## Rat maternal liver metabolites two days into post-lactation involution versus mid-lactation

After lactation ends, the enlarged maternal rat liver shrinks back toward its pre-pregnancy size, a process called involution. This comparison sets liver from day 2 of involution against liver at lactation day 10. Polar extracts were analysed by reversed-phase LC-MS in positive ion mode.

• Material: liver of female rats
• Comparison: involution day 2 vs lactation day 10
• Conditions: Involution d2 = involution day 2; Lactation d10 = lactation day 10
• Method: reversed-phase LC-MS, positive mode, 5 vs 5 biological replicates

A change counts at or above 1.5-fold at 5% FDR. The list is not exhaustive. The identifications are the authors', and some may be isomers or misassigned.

Of 141 compounds tested, 4 were higher and none lower in “Involution d2” than in “Lactation d10”.

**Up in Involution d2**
Threonine: 4.8-fold, 5/5 agree; Serine: 2.2-fold, 5/5 agree; LPC 14:0: 1.9-fold, 5/5 agree; LPE 16:0: 1.6-fold, 5/5 agree.

Threonine and serine are higher at involution day 2. Both amino acids are at their lowest point of the whole time course at lactation day 10.